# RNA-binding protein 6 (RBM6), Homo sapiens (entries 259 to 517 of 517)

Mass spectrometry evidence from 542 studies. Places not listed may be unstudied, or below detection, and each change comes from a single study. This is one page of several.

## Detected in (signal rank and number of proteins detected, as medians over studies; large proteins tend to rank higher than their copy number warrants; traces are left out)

* skin fibroblasts [no. 3500 of 6500 (2 studies, 2000 to 5100)]
* T cells [no. 3000 of 4700 (2 studies, 2300 to 3700)]
* A549-ACE2 cells (Homo sapiens with Severe acute respiratory syndrome-related coronavirus) [no. 3000 of 4800 (1 study)]
* Calu-3 cells [no. 3800 of 7400 (2 studies, 2800 to 4800)]
* COR-L24 cells [no. 4000 of 8500 (1 study)]
* SK-N-BE(2) cells [no. 3300 of 5600 (1 study)]
* colon organoids [no. 3800 of 7500 (1 study)]
* H9 embryonic stem cells [no. 3000 of 4600 (1 study)]
* Huh7 cells [no. 3800 of 7400 (9 studies, middle half 2100 to 4200)]
* Panc-1 cells [no. 3600 of 6600 (5 studies, 2100 to 4200)]
* pancreatic tumor [no. 4000 of 8200 (2 studies, 3800 to 4100)]
* MCF7 and T47D cells [no. 3800 of 7400 (1 study)]
* articular chondrocytes [no. 3800 of 7200 (1 study)]
* cultured cancer cells [no. 4000 of 8300 (1 study)]
* HepAD38 cells [no. 2900 of 4400 (1 study)]
* MV4-11 cells [no. 3600 of 6700 (5 studies, 2300 to 4900)]
* THP-1 cells (Homo sapiens with Semliki Forest virus) [no. 3100 of 4900 (1 study)]
* colon cancer cells [no. 3500 of 6100 (1 study)]
* telencephalic organoids [no. 3400 of 5900 (1 study)]
* A375R cells [no. 3400 of 5600 (1 study)]
* PC-3 cells [no. 3900 of 7500 (4 studies, 2800 to 4200)]
* Ramos cells [no. 3600 of 6600 (1 study)]
* stem cell-derived islets [no. 3100 of 4700 (1 study)]
* aortic smooth muscle cells [no. 3300 of 5300 (1 study)]
* pericytes (Homo sapiens with Severe acute respiratory syndrome coronavirus 2) [no. 3600 of 6500 (1 study)]
* naive T cells [no. 3300 of 5400 (1 study)]
* GP2d cells [no. 3700 of 6700 (1 study)]
* ERα-CALUX cells [no. 3100 of 4700 (1 study)]
* breast tumor [no. 3200 of 4900 (3 studies, 2100 to 4000)]
* HK-2 cells (Homo sapiens with Severe acute respiratory syndrome coronavirus 2) [no. 3000 of 4300 (1 study)]
* KM12C cells [no. 3800 of 6800 (1 study)]
* pancreas [no. 3600 of 6200 (1 study)]
* PEO1 cells [no. 3600 of 6300 (1 study)]
* HEK293 Flp-In cells [no. 4200 of 8400 (1 study)]
* granulosa cells [no. 3500 of 5700 (1 study)]
* mesangial cells [no. 3800 of 6800 (1 study)]
* pancreatic islets [no. 3500 of 5800 (2 studies, 2600 to 4400)]
* peripheral blood leukemia cells [no. 3500 of 5600 (3 studies, 3100 to 3500)]
* iPSC-derived astrocytes (Homo sapiens with JC polyomavirus) [no. 4000 of 7600 (1 study)]
* pericytes (Homo sapiens with Human immunodeficiency virus 1 with Severe acute respiratory syndrome coronavirus 2) [no. 3700 of 6500 (1 study)]
* MFM223 and MDA-MB-231 cells [no. 3900 of 6900 (1 study)]
* peripheral blood AML blasts [no. 3500 of 5500 (1 study)]
* HFFF2 cells [no. 3800 of 6700 (1 study)]
* lentoid bodies [no. 4400 of 8700 (1 study)]
* pericytes [no. 3800 of 6500 (1 study)]
* A2780 cells [no. 4000 of 7300 (3 studies, 3400 to 4400)]
* MRC-5 cells (Homo sapiens with Simian adenovirus Y25 with Severe acute respiratory syndrome coronavirus 2) [no. 3600 of 5900 (1 study)]
* MRC-5 cells [no. 3700 of 5900 (1 study)]
* patient-derived tumoroids [no. 3900 of 6600 (1 study)]
* esophagus [no. 3700 of 5900 (2 studies, 3600 to 3800)]
* A549 cells [no. 4100 of 7300 (15 studies, middle half 2900 to 4600)]
* MEG-01 cells [no. 4100 of 7300 (2 studies, 3500 to 4800)]
* keratinocytes [no. 3400 of 4900 (1 study)]
* LM3 cells [no. 3500 of 5300 (1 study)]
* NCI-H2030 cells [no. 4400 of 7900 (1 study)]
* cortical organoids [no. 3900 of 6100 (1 study)]
* tumor [no. 3900 of 6200 (1 study)]
* dermal fibroblasts [no. 3800 of 5900 (3 studies, 3800 to 5600)]
* SCaBER cells [no. 3700 of 5400 (1 study)]
* HT-29 cells [no. 4600 of 8300 (4 studies, 1300 to 5700)]
* pluripotent stem cells [no. 3800 of 5600 (1 study)]
* induced hepatocytes [no. 3900 of 5900 (1 study)]
* A549 cells (Homo sapiens with Human adenovirus C serotype 5) [no. 3800 of 5600 (1 study)]
* THP-1 macrophages (Homo sapiens with Vaccinia virus) [no. 4300 of 7200 (1 study)]
* HUVEC [no. 4400 of 7500 (4 studies, 3000 to 5100)]
* EGI-1 cells [no. 3900 of 5800 (1 study)]
* 2-cell embryo [no. 4000 of 6100 (1 study)]
* proximal tubular epithelial cells [no. 4100 of 6400 (1 study)]
* cancer-associated fibroblasts [no. 4100 of 6400 (1 study)]
* retinal pigment epithelium [no. 4400 of 7100 (1 study)]
* KM12SM cells [no. 4300 of 6700 (1 study)]
* cultured adipocytes [no. 4000 of 6000 (1 study)]
* HCCLM3 cells [no. 4000 of 5800 (1 study)]
* NCI-H660 cells [no. 5100 of 9500 (1 study)]
* CD8+ CAR-T cells [no. 4200 of 6400 (1 study)]
* liver [no. 4100 of 6200 (2 studies, 3600 to 4700)]
* ovarian tumor [no. 4900 of 8100 (2 studies, 3800 to 5900)]
* cholangiocytes [no. 4700 of 7500 (1 study)]
* SKOV3-IP1 cells [no. 4300 of 6300 (1 study)]
* aortic endothelial cells [no. 5100 of 8600 (1 study)]
* iPSC-derived macrophages [no. 5300 of 9100 (1 study)]
* liver sinusoidal endothelial cells [no. 4600 of 6800 (1 study)]
* exocrine pancreas [no. 4600 of 6700 (1 study)]
* H441 cells [no. 4900 of 7700 (2 studies, 4400 to 5500)]
* lung endothelial cells [no. 5200 of 8500 (1 study)]
* LPS141 cells [no. 4600 of 6600 (1 study)]
* brain endothelial cells [no. 5200 of 8500 (1 study)]
* MCF10A cells [no. 4800 of 7200 (5 studies, 1500 to 6000)]
* kidney endothelial cells [no. 5200 of 8500 (1 study)]
* LNCaP cells [no. 5400 of 8800 (1 study)]
* A-498 cells [no. 5000 of 7400 (1 study)]
* EA.hy926 cells [no. 5200 of 7900 (2 studies, 4200 to 6100)]
* EBC-1 cells [no. 4900 of 7100 (1 study)]
* HMy2.C1R cells [no. 5200 of 7700 (1 study)]
* endothelial colony forming cells [no. 5500 of 8300 (1 study)]
* liver endothelial cells [no. 5600 of 8400 (1 study)]
* cardiac endothelial cells [no. 5600 of 8400 (1 study)]
* mammary xenograft tumor (Homo sapiens with Mus musculus) [no. 5600 of 8100 (1 study)]
* blood outgrowth endothelial cells [no. 5800 of 8300 (1 study)]

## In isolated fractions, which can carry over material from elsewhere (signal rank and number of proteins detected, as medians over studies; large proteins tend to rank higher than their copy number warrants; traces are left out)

* Huh7 cells, nucleus [no. 150 of 4200 (1 study)]
* HEK293T cells, FUS droplets [no. 250 of 2400 (1 study)]
* fibroblasts, nucleus [no. 970 of 6600 (1 study)]
* fibroblasts, nucleus (Homo sapiens with Murine respirovirus) [no. 980 of 6600 (1 study)]
* HEK293 cells, chromatin [no. 820 of 4500 (1 study)]
* HEK293F cells, nucleus [no. 930 of 5100 (1 study)]
* RPE1 cells, chromatin [no. 880 of 4600 (1 study)]
* HEK293T cells, microsomes [no. 1000 of 6400 (1 study)]
* HAP1 cells, nucleus [no. 610 of 2100 (1 study)]
* HEK293 cells, Sarkosyl-soluble fraction [no. 880 of 3300 (1 study)]
* K562 cells, NP-40-soluble fraction [no. 1300 of 5400 (1 study)]

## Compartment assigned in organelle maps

* nucleus [U2OS cells, NCI-H727 cells, Flp-In 293 cells, SGBS preadipocytes, CFBE41o- cells]

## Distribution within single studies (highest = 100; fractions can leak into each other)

* HCC1187 cells 100, BT-549 cells 77, HCC1954 cells 74, HCC1569 cells 69, down to SK-BR-3 cells 55
* THP-1 cells 100, SKM-1 cells 92, MM6 cells 87, HEL92.1.7 cells 87, down to HL-60 cells 38
* KYSE-270 cells 100, SU.86.86 cells 72, TT cells 45, COR-L24 cells 36
* induced pluripotent stem cells 100, HUVEC 32, iPSC-derived endothelial cells 27
* HEK293T cells 100, Jurkat cells 96, SK-N-AS cells 59, CAL-33 cells 49
* PLC/PRF/5 cells 100, Hep3B cells 99, HuH-6 cells 95, HLE cells 91, down to SNU-387 cells 43
* SK-MEL-147 cells 100, SK-MEL-2 cells 93, BLM cells 89, K562 cells 88, down to MCF7 cells 23
* PANC-1 cells 100, HPAC cells 65, MIA PaCa-2 cells 57, Panc 10.05 cells 48, down to AsPC-1 cells 42
* PLC/PRF/5 cells 100, Hep3B cells 99, Huh-6 cells 95, HLE cells 91, down to SNU-387 cells 43
* fractions of neural stem cells: nucleus 100, whole 68, cytosol 42

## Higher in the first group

* nuclear fraction of primary human foreskin fibroblasts | HSV-1 RF (3 h) vs mock | 1.6x (n=3)
* crude chromatin fraction of human HEK293 cells | heat shock vs control | 1.8x (n=3)
* human HMC3 microglial cells | narciclasine (24 h) vs DMSO | 1.5x (n=3)
* human induced pluripotent stem cells 201B7 vs human dermal fibroblasts HDF1388 in culture | iPSC 201B7 vs parental dermal fibroblasts | 2.7x (n=3)
* human Ff-I01 iPSCs differentiated into hepatocyte-like cells in 2D culture | day 7 of differentiation vs day 0 iPSCs | 1.7x (n=3)
* human Ff-I01 iPSCs differentiated into hepatocyte-like cells in 2D culture | day 9 of differentiation vs day 0 iPSCs | 1.6x (n=3)
* primary human myotubes differentiated in culture from skeletal muscle myoblasts in serum-free medium | IGF1 supplementation vs none, day 10 of differentiation | 1.8x (n=4)
* human PaTu-8902 pancreatic cancer cells | 5 uM brequinar (7 days) vs DMSO | 1.3x (n=3)
* human SH-SY5Y neuroblastoma cells | retinoic acid (7 days) vs vehicle | quantified only in RA 7 d (n=3)

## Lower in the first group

* human 22Rv1 prostate cancer cells | long-term zinc treatment vs untreated | 1.6x (n=3)
* human 22Rv1 prostate cancer cells | PeS-9 (4 µM, 48 h) vs DMSO vehicle | 1.7x (n=3)
* human A1847 ovarian cancer cells | dBET6-resistant vs parental | 2.2x (n=4)
* human A1847 ovarian cancer cells | thalidomide-degrader-resistant vs parental | 1.7x (n=4)
* primary B cells isolated from human peripheral blood and cultured | EBV infection (7 days) vs uninfected | 1.4x (n=3)
* primary B cells isolated from human peripheral blood and cultured | EBV infection (14 days) vs uninfected | 1.4x (n=3)
* primary B cells isolated from human peripheral blood and cultured | EBV infection (28 days) vs uninfected | 1.3x (n=3)
* primary normal human bronchial epithelial cells (NHBE) grown in culture | SARS-CoV infection vs mock, both vehicle-treated | 1.7x (n=6)
* 10-week cortical organoids differentiated from human induced pluripotent stem cells vs human induced pluripotent stem cells (UCLiOO017-A-1 line) | cortical organoids (IDMA medium) vs undifferentiated iPSCs | 6.5x (n=3)
* 10-week cortical organoids differentiated from human induced pluripotent stem cells vs human induced pluripotent stem cells (UCLiOO017-A-1 line) | cortical organoids (BrainPhys medium) vs undifferentiated iPSCs | 6.1x (n=3)
* FACS-sorted erythroid cells from in vitro differentiation of human CD34+ hematopoietic stem and progenitor cells | orthochromatic stage vs polychromatophilic stage | 1.7x (n=4)
* human HEK293 cells grown on galactose medium | HA-tagged Orf9b expression vs mock, in TOM70 knockdown cells | quantified only in KD mock (n=4)
* human HEK293 cells | SDHA knockout vs control | 1.8x (n=3)
* human HEK293T cells | cysteine-free medium vs complete medium (24 h) | 1.7x (n=4)
* human HEK293T cells | MG132 vs DMSO in cysteine-free medium | 1.7x (n=4)
* CD34-positive hematopoietic stem cells from mobilized peripheral blood of healthy donors, expanded in vitro | 14 days on 2D polystyrene vs day 0 | 1.8x (n=4)
* human HT-1080 cells | PSTK knockout vs wild type | 1.7x (n=5)
* human HT-1080 cells | PSTK knockout vs wild type, both treated with BSO | 2x (n=5)
* human Huh7.5 hepatoma cells transduced with lentivirus | dengue virus 2 infection vs mock, in empty-vector control cells | 1.8x (n=5)
* H9 human embryonic stem cells differentiating into induced neurons by NGN2 induction | day 2 vs day 0 of neuronal differentiation | 1.4x (n=2)
* H9 human embryonic stem cells differentiating into induced neurons by NGN2 induction | day 4 vs day 0 of neuronal differentiation | 1.6x (n=2)
* H9 human embryonic stem cells differentiating into induced neurons by NGN2 induction | day 6 vs day 0 of neuronal differentiation | 1.5x (n=2)
* H9 human embryonic stem cells differentiating into induced neurons by NGN2 induction | day 8 vs day 0 of neuronal differentiation | 1.6x (n=2); this study has 2 more such comparisons
* human iPSC-derived cells carrying doxycycline-inducible NGN2, cultured feeder-free | day 7 of neuronal induction vs undifferentiated iPSCs | 1.9x (n=3)
* human iPSC-derived cells carrying doxycycline-inducible NGN2, cultured feeder-free | day 14 of neuronal induction vs undifferentiated iPSCs | 2.2x (n=3)
* human iPSC-derived cardiomyocytes | day 60 vs day 5 of maturation, wild type | 3.9x (n=3)
* human iPSC-derived cardiomyocytes | day 60 vs day 5 of maturation, cTnC D65A mutant | 6.1x (n=3)
* human iPSC-derived endothelial cells vs human induced pluripotent stem cells | iPSC-derived endothelial cells (day 21) vs undifferentiated iPSCs | 3.1x (n=3)
* human KOLF2.1J iPSCs differentiated into neurons in culture | day 10 of neuronal differentiation vs undifferentiated iPSCs | 1.6x (n=5)
* human KOLF2.1J iPSCs differentiated into neurons in culture | day 14 of neuronal differentiation vs undifferentiated iPSCs | 1.8x (n=5)
* human KOLF2.1J iPSCs differentiated into neurons in culture | day 21 of neuronal differentiation vs undifferentiated iPSCs | 1.8x (n=5)
* human KOLF2.1J iPSCs differentiated into neurons in culture | day 28 of neuronal differentiation vs undifferentiated iPSCs | 2.5x (n=5)
* human Ff-I01 iPSCs differentiated into hepatocyte-like cells in 2D culture | day 21 of differentiation vs day 0 iPSCs | 1.4x (n=3)
* NP-40-soluble proteins of human K562 cells | heat shock (0 h recovery) vs mock shock | 1.6x (n=3)
* NP-40-soluble proteins of human K562 cells | heat shock (1 h recovery) vs mock shock | 1.5x (n=3)
* NP-40-soluble proteins of human K562 cells | heat shock (2 h recovery) vs mock shock | 1.5x (n=3)
* NP-40-soluble proteins of human K562 cells | heat shock (3 h recovery) vs mock shock | 1.5x (n=3)
* human LNCaP cells grown in charcoal-stripped serum medium | 10 nM R1881 vs ethanol vehicle | 2x (n=3)
* human MDA-MB-231 breast cancer cells | palbociclib (7 days) vs DMSO, in serum-containing medium | 2.1x (n=2)
* human MDA-MB-231 breast cancer cells | palbociclib (7 days) vs DMSO, serum-free medium for the last 24 h | 2x (n=3)
* human MDA-MB-231 triple-negative breast cancer cells | radioresistant vs parental (radiosensitive) | 1.9x (n=3)
* human PANC-1 pancreatic cancer cells | RMC-7977 (168 h) vs DMSO | 1.5x (n=3)
* pancreatic cells differentiated in vitro from human embryonic stem cell line HUES8 | day 59 duct-like organoids vs day 13 pancreatic progenitors | 1.5x (n=3)
* human ReNcell neural stem cells differentiated into neurons | day 3 vs day 0 of neuronal induction, 2D culture | 1.6x (n=2)
* human ReNcell neural stem cells differentiated into neurons | day 8 vs day 0 of neuronal induction, 2D culture | 2.1x (n=2)
* human ReNcell neural stem cells differentiated into neurons | day 18 vs day 0 of neuronal induction, 2D culture | 1.8x (n=2)
* human ReNcell neural stem cells differentiated into neurons | day 3 vs day 0 of neuronal induction, 3D culture | 1.6x (n=2)
* human ReNcell neural stem cells differentiated into neurons | day 18 vs day 0 of neuronal induction, 3D culture | 1.6x (n=2)
* human RPE1 cells arrested in G1 with palbociclib | palbociclib 6 days vs 2 days | 1.4x (n=3)
* human RPE1 cells arrested in G1 with palbociclib | enlarged cells vs contact-inhibited cells, both in palbociclib for 6 days | 1.4x (n=3)
* human SUM159 breast cancer cells | MZ1-resistant vs parental | 3.2x (n=4)
* human WI-38 fibroblast cells | aging vs control | 2.1x

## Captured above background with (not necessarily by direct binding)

* immunoprecipitates from human 59M ovarian cancer cells | anti-PP4C vs IgG, control shRNA | quantified only in ctrl PP4C IP (n=3)
* co-immunoprecipitates from transfected human cells | IL-23alpha co-IP vs empty vector, both UV-irradiated | 3.6x (n=3)
* immunoprecipitates from cultured human cells carrying a control Renilla sgRNA | DHX15 pull-down vs control IgG | quantified only in DHX15 IP (n=3)
* streptavidin pull-downs of biotinylated proteins from fixed human cultured cells | XIST RNA FISH+ labeling vs control | 9.2x (n=3)
* BioID streptavidin pull-downs of BirA*-ARGLU1 from human Flp-In T-REx 293 cells vs streptavidin pull-downs of BirA* control from human Flp-In T-REx 293 cells | BirA*-ARGLU1 pull-down vs BirA* alone, both vehicle-treated | 40x (n=2)
* BioID streptavidin pull-downs of BirA*-GR from human Flp-In T-REx 293 cells vs streptavidin pull-downs of BirA* control from human Flp-In T-REx 293 cells | BirA*-GR pull-down vs BirA* alone, both vehicle-treated | 63x (n=2)
* streptavidin BioID pull-downs from human HEK293 T-REx Flp-In cells | BirA*-CAPAM pull-down vs NLS-BirA* | 2.2x (n=3)
* anti-HA pull-downs from formaldehyde-crosslinked human HAP1 cells | SRBD1-HA pull-down vs parental cells without HA tag | 3x (n=4)
* APEX proximity-labelling streptavidin pull-downs from human HEK293 cells expressing mu-opioid receptor | EYA4-APEX vs cytosolic APEX | 5.4x (n=3)
* streptavidin pull-downs of biotinylated proteins from human HEK293 Flp-In T-REx cells expressing Myc-UltraID constructs | full-length RNPS1-UltraID vs NLS-UltraID control | quantified only in RNPS1 full-length (n=4)
* streptavidin pull-downs from human HEK293 cells | BirA*Flag-tLT330 pull-down vs BirA*Flag alone | 2.6x (n=3)
* streptavidin pull-downs from human HEK293 cells | tLT330-BirA*Flag pull-down vs BirA*Flag alone | 3.2x (n=3)
* pull-downs from the nuclear fraction of DSP-crosslinked human HEK293-F cells | anti-CCT3 IP vs mock IgG IP, nuclear fraction | quantified only in nucleus CCT3 (n=4)
* streptavidin pull-downs of biotinylated proteins from human HEK293T cells | N-terminal BirA-PAX3-FOXO1 proximity labelling vs BirA alone | 6.1x (n=4)
* streptavidin pull-downs of biotinylated proteins from human HEK293T cells | C-terminal BirA-PAX3-FOXO1 proximity labelling vs BirA alone | 3.9x (n=4)
* human 293T cells | organic solvent extraction followed by Ti4+-IMAC capture vs total cell lysate | 54x (n=3)
* human 293T cells | organic solvent extraction of cross-linked nucleic acid-protein complexes vs total cell lysate | 4.3x (n=3)
* streptavidin pull-downs of biotinylated proteins from human HEK293T cells expressing BioID-Myc constructs | BioID-Myc-EYA4 pull-down vs BioID-Myc alone | 2.9x (n=4)
* streptavidin pull-downs of biotinylated proteins from live human HEK293T cells expressing APEX2 constructs | APEX2-lamin A fusion vs free APEX2 | 2.4x (n=4)
* anti-FLAG pull-downs from nuclear extract of human induced pluripotent stem cells | MBD3-3xFLAG pull-down vs untagged control pull-down | quantified only in MBD3-FLAG (n=3)
* immunoprecipitates from iPSC-derived human neural stem cells (day 15) | PRPF6 pull-down vs no-antibody control | quantified only in PRPF6 IP (n=4)
* RIME pull-downs from human MCF-7 cells | TRIM24 pull-down vs IgG | quantified only in MCF-7 TRIM24 (n=4)
* anti-GFP pull-downs from human MDA-MB-231 cells expressing SRSF7-GFP vs anti-GFP pull-downs from human MDA-MB-231 cells expressing GFP | SRSF7-GFP pull-down vs GFP alone, both with DMSO-free untreated cells | quantified only in SRSF7-GFP DMSO (n=4)
* RIME pull-downs from human OCI-Ly7 lymphoma cells | anti-PCGF6 pull-down vs rabbit IgG, DMSO-treated cells | 11x (n=4)
* anti-HA pull-downs of the chromatin fraction from human U2OS SPT6-AID cells | HA-RPB3 pull-down vs untagged control pull-down | quantified only in HA-RPB3 control (n=3)
* streptavidin pull-downs from human U2OS Flp-In T-REx cells expressing TurboID fusions, induced with tetracycline for 24 h | TurboID-TAp53β pull-down vs TurboID alone | 8.9x (n=3)
* streptavidin pull-downs from human U2OS Flp-In T-REx cells expressing TurboID fusions, induced with tetracycline for 24 h | TurboID-Δ133p53α pull-down vs TurboID alone | 8.2x (n=3)
* streptavidin pull-downs from human U2OS Flp-In T-REx cells expressing TurboID fusions, induced with tetracycline for 24 h | TurboID-Δ133p53β pull-down vs TurboID alone | 5.2x (n=3)
* streptavidin pull-downs from human U2OS Flp-In T-REx cells expressing TurboID fusions, induced with tetracycline for 24 h | TurboID-Δ40p53α pull-down vs TurboID alone | 7.1x (n=3)

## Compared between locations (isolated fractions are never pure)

* Homo sapiens CD4+ T cells | nucleus vs cytosol, resting cells | 5.3x higher (n=3)
* Homo sapiens | fibroblasts vs iPSCs | 1.5x lower (n=3)
* Homo sapiens | foreskin fibroblasts vs H9 embryonic stem cells | 1.4x lower (n=3)
* Homo sapiens | foreskin fibroblasts vs HS980 embryonic stem cells | 1.4x lower (n=3)
* Homo sapiens HEK293F cells | nuclear fraction vs cytoplasmic fraction | quantified only in nucleus input (n=4)
* Homo sapiens | HT-29 cells vs iPSCs | 1.3x lower (n=3)
* Homo sapiens | HUVECs vs iPSCs | 2.8x lower (n=3)
* Homo sapiens iPSC-derived cortical neurons | neurites vs somata, wild-type ZNF804A | 3.2x lower (n=5)
* Homo sapiens | KURAMOCHI vs NIHOVCAR3 cells | 4.6x lower (n=6)
* human neural stem cells | nucleus vs cytosol | 2.4x higher (n=4)
* Homo sapiens | hSYN1::dTomato+ neurons vs SOX2::EGFP+ progenitors at day 40 | 1.4x higher (n=3)

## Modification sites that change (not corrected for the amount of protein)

* K600 acetylation (P78332): human HAP1 cells | HDAC3 knockout with catalytically inactive HDAC3 vs wild type | 1.5x higher (n=3)
* K840 acetylation (P78332): human HAP1 cells | MS-275 (3 µM, 24 h) vs untreated | 1.4x higher (n=3)
* K840 acetylation (P78332): human HAP1 cells | HDAC3 knockout with catalytically inactive HDAC3 vs wild type | 1.6x higher (n=3)
* S1022 phosphorylation (P78332): human retinal pigment epithelial cells | USP7 inhibitor (2 h) vs untreated | 1.4x higher (n=3)
* S1022 phosphorylation (P78332): human retinal pigment epithelial cells | USP7 inhibitor (4 h) vs untreated | 1.8x higher (n=2)
* S1022 phosphorylation (P78332): human retinal pigment epithelial cells | okadaic acid vs untreated | 1.4x higher (n=3)
* S1022 and/or S1025 phosphorylation (P78332): patient-derived glioblastoma stem-like cells grown in culture | Humanin (200 nM, 12 h) vs untreated | 2x higher (n=3)
* S1025 phosphorylation (P78332): human 59M ovarian cancer cells | CT45 siRNA vs control siRNA, untreated | 1.7x lower (n=4)
* S1025 phosphorylation (P78332): human A549-ACE2 cells | SARS-CoV-2 infection (24 h) vs mock | 1.7x lower (n=3)
* S1025 phosphorylation (P78332): human BL-2 Burkitt lymphoma cells | 30 min anti-IgM stimulation vs unstimulated, both with DMSO solvent | 1.6x lower (n=2)
* S1025 phosphorylation (P78332): human HMEC-1 microvascular endothelial cells | cardiac progenitor cell EVs (30 min) vs PBS | 1.6x lower (n=3)
* S1025 phosphorylation (P78332): human OVCAR5 ovarian cancer cells | cisplatin for 24 h vs untreated, V5-CT45 cells | 1.5x lower (n=4)
* S1025 phosphorylation (P78332): human retinal pigment epithelial cells | USP7 inhibitor (2 h) vs untreated | 1.5x lower (n=3)
* S1025 phosphorylation (P78332): human retinal pigment epithelial cells | USP7 inhibitor (4 h) vs untreated | 1.6x lower (n=2)
* S1025 phosphorylation (P78332): human retinal pigment epithelial cells | okadaic acid vs untreated | 1.4x lower (n=3)
* S1025 phosphorylation (P78332): human RPE1 epithelial cells | DYRK1B-SFB overexpression (doxycycline, 36 h) vs DYRK1B control line | 1.7x lower (n=2)
* S1025 phosphorylation (P78332): human RPE-1 retinal pigment epithelial cells | DYRK1A(WT)-SFB overexpression vs parental | 2.2x lower (n=4)
* S1025 phosphorylation (P78332): human RPE-1 retinal pigment epithelial cells | kinase-dead DYRK1A(K188R)-SFB vs wild-type DYRK1A-SFB overexpression | 2.1x higher (n=4)
* S1103 phosphorylation (P78332): human retinal pigment epithelial cells | okadaic acid vs untreated | 1.4x higher (n=3)
* S17 phosphorylation (P78332): human BL-2 Burkitt lymphoma cells | 30 min anti-IgM stimulation vs unstimulated, both with DMSO solvent | 2x higher (n=2)
* S263 phosphorylation (P78332): human PANC-1 pancreatic carcinoma cells | vvDD-IL2 vaccinia virus infection vs mock | 1.5x lower (n=4)
* S263 phosphorylation (P78332): human pluripotent stem cells differentiating into cerebral organoids | 4 days vs 0 min of differentiation | 1.9x lower (n=4)
* S263 phosphorylation (P78332): human pluripotent stem cells differentiating into cerebral organoids | 8 days vs 0 min of differentiation | 1.8x lower (n=4)
* S353 phosphorylation (P78332): human RPE-1 retinal pigment epithelial cells | DYRK1A(WT)-SFB overexpression vs parental | 3.1x higher (n=4)
* S353 phosphorylation (P78332): human RPE-1 retinal pigment epithelial cells | kinase-dead DYRK1A(K188R)-SFB vs wild-type DYRK1A-SFB overexpression | 3.2x lower (n=4)
* S360 phosphorylation (P78332): human A549-ACE2 cells | SARS-CoV-2 infection (24 h) vs mock | 2.1x higher (n=3)
* S360 and/or S362 phosphorylation (P78332): human RPE-1 retinal pigment epithelial cells | DYRK1A(WT)-SFB overexpression vs parental | 2x higher (n=4)
* S360 and/or S362 phosphorylation (P78332): human RPE-1 retinal pigment epithelial cells | kinase-dead DYRK1A(K188R)-SFB vs wild-type DYRK1A-SFB overexpression | 2.1x lower (n=4)
* S362 phosphorylation (P78332): patient-derived glioblastoma stem-like cells grown in culture | Humanin (200 nM, 12 h) vs untreated | 2.8x higher (n=3)
* S362 phosphorylation (P78332): differentiated human SGBS adipocytes at day 12 | 2 µM rosiglitazone vs solvent control | 1.7x higher (n=4)
* S362 phosphorylation (P78332): differentiated human SGBS adipocytes at day 12 vs human SGBS preadipocytes | differentiated adipocytes (solvent) vs preadipocytes | 1.6x lower (n=4)
* S746 phosphorylation (P78332): human DLD-1 cells | 10% serum (10 min) vs untreated | 4.8x higher (n=4)
* S891 phosphorylation (P78332): human 59M ovarian cancer cells | CT45 siRNA vs control siRNA, untreated | 2.5x lower (n=4)
* S891 phosphorylation (P78332): human 59M ovarian cancer cells | CT45 siRNA vs control siRNA, carboplatin | 1.8x lower (n=4)
* S891 phosphorylation (P78332): human RPE1 epithelial cells | DYRK1B-SFB overexpression (doxycycline, 36 h) vs DYRK1B control line | 1.8x lower (n=2)
* S891 phosphorylation (P78332): human RPE-1 retinal pigment epithelial cells | DYRK1A(WT)-SFB overexpression vs parental | 1.3x higher (n=4)
* S891 phosphorylation (P78332): human RPE-1 retinal pigment epithelial cells | kinase-dead DYRK1A(K188R)-SFB vs wild-type DYRK1A-SFB overexpression | 1.5x lower (n=4)